## PP16-2, 16 kDa phloem protein 2, Arabidopsis thaliana

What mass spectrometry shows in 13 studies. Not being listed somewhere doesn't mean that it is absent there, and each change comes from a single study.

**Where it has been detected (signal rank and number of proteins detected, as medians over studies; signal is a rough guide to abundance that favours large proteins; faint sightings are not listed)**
* cultured cells  #160 of 3500 (1 study)
* seedling  #1900 of 5800 (5 studies, 1500 to 2700)
* cell suspension culture  #2700 of 4800 (1 study)
* root  #3700 of 7600 (3 studies, 1800 to 5000)
* whole plant  #5000 of 7700 (2 studies, 3300 to 6800)

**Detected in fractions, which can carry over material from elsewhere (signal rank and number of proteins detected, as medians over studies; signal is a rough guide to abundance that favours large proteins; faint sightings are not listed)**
* hypocotyl, cytosol  #720 of 2900 (1 study)

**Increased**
* nitrogen starvation vs control with nitrogen [Arabidopsis thaliana Col-0 plants]: 3.9× (n=4)
* nitrogen starvation vs control with nitrogen, in atg5 knockout [Arabidopsis thaliana plants]: 3.6× (n=4)
* nitrogen starvation vs control with nitrogen, in atg7 knockout [Arabidopsis thaliana plants]: 3.8× (n=4)
* nitrogen starvation vs control with nitrogen, in atg8 nine-gene mutant [Arabidopsis thaliana plants]: 3× (n=4)

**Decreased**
* 24 h white light vs 0 h (etiolated) [whole seedlings of Arabidopsis thaliana Col-0 grown 3 days in the dark]: 1.5× (n=3)
* 48 h white light vs 0 h (etiolated) [whole seedlings of Arabidopsis thaliana Col-0 grown 3 days in the dark]: 1.9× (n=3)
* 72 h white light vs 0 h (etiolated) [whole seedlings of Arabidopsis thaliana Col-0 grown 3 days in the dark]: 4× (n=3)
* 96 h white light vs 0 h (etiolated) [whole seedlings of Arabidopsis thaliana Col-0 grown 3 days in the dark]: 4.6× (n=3)
* ctu2 mutant vs wild type [shoots of 15-day-old Arabidopsis thaliana seedlings]: 1.6× (n=6)
* light-grown vs dark-grown [Arabidopsis thaliana cell suspension cultures]: 1.9× (n=4)